**Caenorhabditis elegans Uterine Lumin Expressed/locailized (ule-1) [O01780]**

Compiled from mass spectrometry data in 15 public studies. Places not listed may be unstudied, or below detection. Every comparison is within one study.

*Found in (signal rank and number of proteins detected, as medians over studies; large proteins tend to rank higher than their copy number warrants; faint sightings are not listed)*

adult worm; rank 33 of 1900 (1 study)
whole animal; rank 1100 of 3300 (4 studies, 98 to 1800)
whole body; rank 1400 of 5100 (3 studies, 820 to 2900)
whole organism; rank 1600 of 4500 (5 studies, 850 to 2900)
young adult; rank 3500 of 5400 (1 study)

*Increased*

single whole adult Caenorhabditis elegans worms; adult day 10 vs adult day 1: 100-fold (n=10)
single whole adult Caenorhabditis elegans worms; adult day 5 vs adult day 1: 33-fold (n=11)
single whole adult Caenorhabditis elegans worms; adult day 10 vs adult day 5: 2.9-fold (n=10)
insoluble protein aggregates from Caenorhabditis elegans; day 6 vs day 0, wild type: 8.7-fold (n=3)
whole adult C. elegans worms; day 15 vs day 1 of adulthood, wild type: 9-fold (n=4)